L-seryl-tRNA(Sec) selenium transferase (selA) in Clostridioides difficile [Q182I2]

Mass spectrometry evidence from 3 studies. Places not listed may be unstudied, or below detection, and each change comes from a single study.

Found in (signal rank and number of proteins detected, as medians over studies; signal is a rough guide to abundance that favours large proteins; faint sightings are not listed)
- cultured cells (Clostridioides difficile with Agathobacter rectalis) | rank 410 of 1700 (1 study)
- cultured cells | rank 500 of 1600 (3 studies, 420 to 730)

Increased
- Clostridioides difficile 630 grown anaerobically in mGAM medium; co-culture with Agathobacter rectalis vs mono-culture: 2.1x (n=4)